**Plasmodium falciparum PF3D7_1435500 (Clathrin light chain) [Q8ILA9]**

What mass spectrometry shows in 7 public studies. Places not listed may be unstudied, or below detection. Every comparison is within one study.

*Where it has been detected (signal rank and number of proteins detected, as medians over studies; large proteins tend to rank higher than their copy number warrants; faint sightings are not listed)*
gametocytes | rank 720 of 4300 (1 study)
asexual blood stage (Plasmodium falciparum with Homo sapiens) | rank 1400 of 5900 (1 study)
cultured cells | rank 1400 of 3800 (2 studies, 1200 to 1600)
cultured cells (Plasmodium falciparum with Homo sapiens) | rank 1400 of 2500 (1 study)
stage V gametocytes | rank 1400 of 2300 (1 study)

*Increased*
Plasmodium falciparum IGP2 gametocytes in cultured human red blood cells; DPL deletion vs wild type, day 9: 1.7× (n=4)

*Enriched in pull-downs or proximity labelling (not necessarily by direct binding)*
streptavidin pull-downs from asynchronous blood-stage Plasmodium falciparum parasites with endogenously tagged AP1 mu subunit and C-terminally fused miniTurbo; rapalog vs no rapalog (C-terminal miniTurbo): 10× (n=2)
streptavidin pull-downs from asynchronous blood-stage Plasmodium falciparum parasites with endogenously tagged AP1 mu subunit and N-terminally fused miniTurbo; rapalog vs no rapalog (N-terminal miniTurbo): 15× (n=2)
streptavidin pull-downs from asynchronous blood-stage Plasmodium falciparum parasites with endogenously tagged AP4 mu subunit and C-terminally fused miniTurbo; rapalog vs no rapalog (C-terminal miniTurbo): 3.5× (n=2)
streptavidin pull-downs from asynchronous blood-stage Plasmodium falciparum parasites with endogenously tagged AP4 mu subunit and N-terminally fused miniTurbo; rapalog vs no rapalog (N-terminal miniTurbo): 5.7× (n=2)
streptavidin pull-downs from schizont-stage Plasmodium falciparum NF54 parasites cultured in human erythrocytes; PfSAMS-GFP-BirA pull-down vs wild-type NF54 control pull-down: quantified only in PfSAMS BioID (n=3)